Putative rRNA methyltransferase (CELE_H06I04.3) in Caenorhabditis elegans

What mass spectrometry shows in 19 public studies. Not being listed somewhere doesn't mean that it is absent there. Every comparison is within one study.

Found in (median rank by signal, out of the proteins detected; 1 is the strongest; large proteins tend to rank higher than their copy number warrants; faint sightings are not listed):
• gonad; #260 of 2500 (1 study)
• young adult; #730 of 4900 (3 studies, 560 to 1300)
• whole animal; #870 of 5500 (2 studies, 710 to 1000)
• whole organism; #1000 of 3800 (5 studies, 520 to 2100)
• larva; #1000 of 3300 (1 study)
• whole body; #1800 of 5100 (4 studies, 940 to 2300)
• intestine; #1500 of 2200 (1 study)

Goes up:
• whole adult Caenorhabditis elegans worms fed E. coli HT115; ncl-1 RNAi vs control RNAi at adult day 6: 1.8× (n=5)
• whole adult Caenorhabditis elegans worms fed E. coli HT115; ncl-1 RNAi vs control RNAi at adult day 12: 2.8× (n=5)

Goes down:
• single whole adult Caenorhabditis elegans worms; adult day 5 vs adult day 1: 1.7× (n=11)
• whole L1 larvae of Caenorhabditis elegans (wild type N2); UV-B (60 mJ/cm2, 6 h) vs mock treatment: 1.9× (n=5)
• soluble fraction of lysate from non-synchronized hsp-17 deletion Caenorhabditis elegans heated at 37 °C; added Hsp17 vs no added chaperone: 2.6× (n=4)
• whole adult C. elegans worms; day 5 vs day 1 of adulthood, wild type: 2.4× (n=4)
• whole adult C. elegans worms; daf-2(e1370) vs wild type, both at day 15 of adulthood: 2× (n=4)
• whole adult Caenorhabditis elegans worms fed E. coli HT115; tif-1A RNAi vs control RNAi at adult day 12: 1.7× (n=5)
• whole adult Caenorhabditis elegans worms fed E. coli HT115; adult day 12 vs adult day 2, both control RNAi: 2.4× (n=5)

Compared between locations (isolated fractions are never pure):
• Caenorhabditis elegans; gonad vs intestine, single-worm tissue: 20× higher (n=6)
• Caenorhabditis elegans; gonad vs intestine, tissue pooled from five worms: 3.6× higher (n=4)
• Caenorhabditis elegans; gonad vs intestine: 18× higher (n=3)